== Mus musculus Glrx2 (Glutaredoxin-2, mitochondrial) [Q923X4] ==

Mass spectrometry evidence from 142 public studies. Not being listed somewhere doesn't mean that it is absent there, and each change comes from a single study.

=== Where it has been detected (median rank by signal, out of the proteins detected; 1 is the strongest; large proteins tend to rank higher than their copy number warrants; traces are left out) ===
- quadriceps muscle [#1500 of 4700 (2 studies, 1400 to 1500)]
- C2C12 myotubes [#1900 of 5300 (2 studies, 1200 to 2600)]
- hippocampal neurons [#2400 of 8000 (1 study)]
- heart left ventricle [#1900 of 4600 (2 studies, 1700 to 2100)]
- gastrocnemius muscle [#1900 of 4300 (2 studies, 1700 to 2100)]
- heart [#2000 of 4500 (15 studies, middle half 1600 to 2900)]
- kidney [#2400 of 6600 (7 studies, 1800 to 6500)]
- Neuro-2a cells [#2700 of 7200 (2 studies, 1600 to 3800)]
- brown adipose tissue [#2500 of 5300 (6 studies, 1800 to 3200)]
- primary myoblasts [#2800 of 6000 (1 study)]
- immortalized bone marrow-derived macrophages [#2700 of 5600 (2 studies, 1900 to 3500)]
- pancreas [#3200 of 7400 (2 studies, 2600 to 3800)]
- left ventricle [#2600 of 4900 (4 studies, 1300 to 3200)]
- spinal cord macrophages [#3400 of 8400 (1 study)]
- dentate gyrus [#2600 of 4700 (1 study)]
- heart infarct border zone [#2000 of 2900 (1 study)]
- hepatoma cells [#3700 of 8600 (1 study)]
- skeletal muscle [#2700 of 4600 (3 studies, 2000 to 4200)]
- pancreatic islets [#3700 of 8500 (2 studies, 2000 to 5400)]
- soleus muscle [#2900 of 5000 (3 studies, 2600 to 3000)]
- left atrium [#3000 of 5300 (2 studies, 2700 to 3300)]
- cardiomyocytes [#3200 of 5800 (2 studies, 3000 to 3300)]
- right ventricle [#3000 of 4900 (3 studies, 2700 to 3100)]
- embryonic fibroblasts [#3500 of 6900 (7 studies, 1300 to 4700)]
- N9 microglia [#3400 of 6300 (1 study)]
- hippocampus [#3600 of 6900 (4 studies, 2800 to 4700)]
- NSC-34 cells [#3400 of 6300 (1 study)]
- MIN6 cells [#4000 of 8300 (1 study)]
- Hepa 1-6 cells [#3800 of 7800 (1 study)]
- J774A.1 cells [#3400 of 5900 (1 study)]
- glomerulus [#3800 of 7400 (2 studies, 3200 to 4400)]
- neural stem cells [#3600 of 6500 (2 studies, 1700 to 5600)]
- MutuDC cells [#3600 of 6400 (1 study)]
- spinal cord stem cell cultures [#3200 of 4900 (1 study)]
- Th2 cells [#3800 of 7200 (1 study)]
- right atrium [#3400 of 5500 (2 studies, 3100 to 3600)]
- prefrontal cortex [#3600 of 6200 (1 study)]
- cortical neurons [#3700 of 6000 (1 study)]
- astrocytes [#4000 of 6800 (2 studies, 3600 to 4400)]
- BV-2 cells [#4400 of 8100 (1 study)]
- IMG microglial cells [#4300 of 7700 (2 studies, 3700 to 4800)]
- spinal cord neural stem cells [#3600 of 5400 (1 study)]
- small cell lung cancer cells [#3700 of 5700 (1 study)]
- liver [#4100 of 7100 (13 studies, middle half 3400 to 5500)]
- nucleus accumbens [#3600 of 5400 (1 study)]
- colon epithelial cells [#3900 of 6200 (2 studies, 2800 to 5000)]
- dorsal root ganglion [#4700 of 8800 (2 studies, 4200 to 5200)]
- RAW264.7 cells [#3900 of 6200 (1 study)]
- bone marrow inflammatory monocytes [#4100 of 6700 (1 study)]
- cerebral cortex [#4200 of 6800 (5 studies, 2900 to 4600)]
- mast cells [#4200 of 6600 (1 study)]
- thalamus [#4900 of 8800 (1 study)]
- peritoneal macrophages [#4300 of 6800 (1 study)]
- Ba/F3 cells [#4000 of 5700 (1 study)]
- primary neurons [#5000 of 9200 (1 study)]
- C2C12 cells [#4500 of 7200 (1 study)]
- embryonic stem cells [#4200 of 6100 (4 studies, 1500 to 5000)]
- brain [#4600 of 7100 (10 studies, middle half 3300 to 5300)]
- stomach [#4800 of 7700 (1 study)]
- cultured microglia [#4800 of 7000 (1 study)]
- B16-F10 cells [#4900 of 7400 (1 study)]
- CD8+ T cells [#4900 of 7300 (2 studies, 4400 to 5400)]
- blood progenitor cells [#5400 of 8300 (1 study)]
- bone marrow-derived macrophages [#5400 of 7800 (1 study)]
- fibroblasts [#5500 of 7900 (1 study)]
- subcutaneous adipose tissue [#5800 of 8700 (1 study)]
- colon [#6000 of 8800 (1 study)]
- visceral adipose tissue [#6000 of 8700 (1 study)]

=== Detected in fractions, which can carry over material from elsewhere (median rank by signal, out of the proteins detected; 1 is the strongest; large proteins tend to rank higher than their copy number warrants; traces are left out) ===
- heart, mitochondria [#430 of 2100 (2 studies, 280 to 590)]

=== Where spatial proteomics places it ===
- mitochondrion [cortical neurons, liver]

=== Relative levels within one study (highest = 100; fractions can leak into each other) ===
- heart 100, kidney 59, brain 39, stomach 38, down to large intestine 24
- fractions of 4T1 cells: motile vesicles 100, blebbisomes 30, small extracellular vesicles 6, 2800 g pellet 6, down to large extracellular vesicles 4

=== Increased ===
- activated vs naive — primary B cells from mouse lymph nodes — quantified only in Activated control (n=3)
- LPS and IL-4 (24 h) vs naive — CD19+ B cells sorted from lymph nodes of adult C57BL/6 mice — 6.4-fold (n=3)
- Compound 27 Elovl1 inhibitor (7 days) vs vehicle — membrane fraction of bone marrow cells from INR leukemic mice co-cultured with bone marrow endothelial cells — 2-fold (n=3)
- CD3/CD28 activation for 24 h vs non-stimulated, empty vector — primary CD4+ T cells from mice transduced with an empty vector — 2-fold (n=4)
- CD3/CD28 activation for 48 h vs non-stimulated, empty vector — primary CD4+ T cells from mice transduced with an empty vector — 3-fold (n=4)
- CD3/CD28 stimulation for 48 h vs not stimulated, Foxk1 knockout — CD8+ T cells from wild-type mice — 2.6-fold (n=4)
- Clpp knockout vs control, both with non-targeting siRNA — immortalized mouse embryonic fibroblasts — quantified only in CLPP KO (n=3)
- Lonp1 siRNA knockdown (48 h) vs non-targeting siRNA — immortalized mouse embryonic fibroblasts — quantified only in LONP1 KD (n=3)
- Clpp knockout plus Lonp1 knockdown vs control — immortalized mouse embryonic fibroblasts — quantified only in CLPP KO + LONP1 KD (n=3)
- 2iL to serum/LIF for 3 days vs 2iL — mouse E14Tg2a embryonic stem cells — 2-fold (n=3)
- 2iL to serum/LIF for 7 days vs 2iL — mouse E14Tg2a embryonic stem cells — 1.9-fold (n=3)
- 4 weeks vs 1 week of age — kidney of C57BL/6J mice — 1.9-fold (n=10)
- cold (5 °C) vs thermoneutral (30 °C), 3 weeks — subcutaneous white adipose tissue of male C57BL/6J mice — 2.4-fold (n=5)

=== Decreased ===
- germline Ucp1 knockout vs wild type — brown adipose tissue of adult mice — 1.6-fold (n=8)
- Emc3 knockout vs floxed control — brown adipose tissue of mice — 1.7-fold (n=3)
- sorafenib vs DMSO — C2C12 mouse myotubes — 2.4-fold (n=3)
- day 3 vs day 0 of reprogramming, CYLD-deficient — mouse embryonic fibroblasts and early iPSC colonies during reprogramming with Yamanaka factors — 1.9-fold (n=3)
- 72 h of epiblast-like cell induction vs untreated — mouse embryonic stem cells (E14TG2a) differentiated towards epiblast-like cells — 1.6-fold (n=4)
- Ssbp1 knockout vs control — ultrapure mitochondria isolated from hearts of 17-week-old mice — 1.5-fold (n=5)
- heterozygous Chchd10 mutant knock-in vs wild type — heart tissue of mice — 1.5-fold (n=4)
- Tfam knockout vs control — Percoll-purified mitochondria from hearts of mice — 1.9-fold (n=2)
- Mterf4 knockout vs control — Percoll-purified mitochondria from hearts of mice — 3-fold (n=4)
- sepsis-associated acute kidney injury vs sepsis without kidney injury, both 24 h after LPS — kidney of adult male C57BL/6 mice — 1.5-fold (n=6)
- CDAHFD vs regular chow — liver of mice — 2.1-fold (n=6)
- cerulein-induced acute pancreatitis vs sham — pancreas of mice — 1.8-fold (n=6)
- Psmb7 knockout vs ROSA control knockout, both stimulated with LPS — RAW264.7-Dox-Cas9 mouse macrophage cells with Cas9 induced by doxycycline — 1.6-fold (n=3)

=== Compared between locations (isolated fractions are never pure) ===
- MoVes vs small EVs — extracellular vesicles from mouse 4T1 breast cancer cells — 17-fold higher (n=3)
- MoVes vs large EVs — extracellular vesicles from mouse 4T1 breast cancer cells — 22-fold higher (n=3)
- kidney vs liver, ZT4 — Mus musculus nuclear extract — 2.8-fold higher (n=3)
- kidney vs liver, ZT7 — Mus musculus nuclear extract — 1.7-fold higher (n=3)
- right atrium vs right ventricle — heart tissue of mice — 2-fold lower (n=3)